Rattus norvegicus Eif4b (Eukaryotic translation initiation factor 4B) [Q5RKG9]

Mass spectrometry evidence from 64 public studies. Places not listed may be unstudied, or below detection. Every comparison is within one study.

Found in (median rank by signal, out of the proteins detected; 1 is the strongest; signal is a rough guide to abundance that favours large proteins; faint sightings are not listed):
* INS-1 cells: #200 of 5000 (1 study)
* visual cortex: #150 of 1900 (1 study)
* cardiac fibroblasts: #320 of 2800 (1 study)
* heart primordium: #710 of 7200 (1 study)
* oligodendrocyte precursor cells: #500 of 3400 (1 study)
* cardiomyocytes: #560 of 4000 (3 studies, 460 to 600)
* INS-1E cells: #450 of 2500 (1 study)
* cultured neuronal cells: #720 of 6300 (1 study)
* PC12 cells: #620 of 3700 (2 studies, 440 to 790)
* medial prefrontal cortex: #680 of 4500 (1 study)
* primitive heart tube: #960 of 7100 (1 study)
* RCS cells: #670 of 3400 (1 study)
* plantaris muscle: #390 of 1100 (1 study)
* brain: #700 of 3300 (3 studies, 280 to 1000)
* cortical neurons: #750 of 3300 (2 studies, 450 to 1000)
* right atrium: #1000 of 5700 (1 study)
* hippocampus: #910 of 4400 (9 studies, middle half 500 to 1100)
* R28 cells: #890 of 4200 (1 study)
* cerebellar white matter: #1000 of 4900 (1 study)
* left atrium: #1200 of 5600 (1 study)
* cerebellum molecular layer: #1100 of 5100 (1 study)
* tibialis anterior muscle: #400 of 640 (1 study)
* right ventricle: #1200 of 5300 (1 study)
* cerebral cortex: #1100 of 3900 (1 study)
* heart: #1200 of 4200 (5 studies, 440 to 1500)
* neocortex: #1100 of 3300 (1 study)
* heart left ventricle: #1100 of 3300 (4 studies, 220 to 1800)
* left ventricle: #1400 of 5400 (1 study)
* frontal cortex: #1500 of 6700 (1 study)
* spermatids: #1300 of 4200 (1 study)
* primary hepatocytes: #980 of 2200 (1 study)
* cardiomyocyte-neuron co-culture: #1100 of 2500 (1 study)
* ovary: #1100 of 2400 (1 study)
* prostate: #1400 of 3900 (1 study)
* spermatocytes: #1500 of 4300 (1 study)
* nucleus accumbens: #1600 of 4600 (1 study)
* astrocytes: #1400 of 3700 (1 study)
* neurointermediate lobe of pituitary: #2100 of 7400 (2 studies, 1600 to 2600)
* liver: #1500 of 3600 (6 studies, 580 to 1900)
* lung: #1800 of 5100 (1 study)
* thymus: #1600 of 3800 (1 study)
* kidney: #2100 of 6500 (2 studies, 890 to 3300)
* Sertoli cells: #1800 of 4400 (1 study)
* medial amygdala: #1800 of 4500 (1 study)
* colon: #1200 of 1800 (1 study)

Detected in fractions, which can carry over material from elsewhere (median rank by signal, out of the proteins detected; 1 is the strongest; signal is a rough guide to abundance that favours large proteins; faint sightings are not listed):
* cultured neuronal cells, culture medium: #840 of 2900 (1 study)
* frontal cortex, synaptosomes: #1900 of 6700 (1 study)

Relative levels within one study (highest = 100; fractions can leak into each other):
* lung 100, kidney 37, skeletal muscle 27, testis 13

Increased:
* membrane-enriched fraction of rat L6 myoblast cell line differentiated into myotubes; 7-day myotubes vs undifferentiated myoblasts: 1.4-fold (n=3)

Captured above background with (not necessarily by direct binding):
* GST-14-3-3 epsilon pull-downs from cortical neuron lysate of embryonic rats; wild-type 14-3-3 pull-down vs K49E mutant 14-3-3 pull-down, both with vehicle: quantified only in WT vehicle (n=3)

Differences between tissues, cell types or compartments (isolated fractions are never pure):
* Rattus norvegicus; cardiac fibroblasts vs cardiomyocytes: 1.6-fold higher (n=3)
* Rattus norvegicus; lung vs kidney: 2.5-fold higher (n=4)

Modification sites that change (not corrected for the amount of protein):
* S207 phosphorylation (Q5RKG9): differentiated rat L6 myotubes; aripiprazole vs untreated: 1.9-fold lower (n=4)
* S283 phosphorylation (Q5RKG9): differentiated rat L6 myotubes; aripiprazole vs untreated: quantified only in aripiprazole (n=4)
* S406 phosphorylation (Q5RKG9): rat cardiac cells in an in vitro model of myocardial hypertrophy and fibrosis; myocardial hypertrophy and fibrosis model vs control: 2.8-fold higher (n=3)
* S422 phosphorylation (Q5RKG9): differentiated rat L6 myotubes; hyperosmotic stress vs untreated: 2.2-fold higher (n=3)
* S425 phosphorylation (Q5RKG9): differentiated rat L6 myotubes; hyperosmotic stress vs untreated: 2.4-fold higher (n=3)
* S445 phosphorylation (Q5RKG9): differentiated rat L6 myotubes; hyperosmotic stress vs untreated: 1.6-fold higher (n=3)
* S497 phosphorylation (Q5RKG9): differentiated rat L6 myotubes; thapsigargin vs untreated: 2.3-fold higher (n=4)
* S498 phosphorylation (Q5RKG9): differentiated rat L6 myotubes; thapsigargin vs untreated: 1.7-fold higher (n=4)
* S518 phosphorylation (Q5RKG9): differentiated rat L6 myotubes; thapsigargin vs untreated: quantified only in thapsigargin (n=4)
* T14 and/or S16 phosphorylation (Q5RKG9): differentiated rat L6 myotubes; thapsigargin vs untreated: quantified only in thapsigargin (n=4)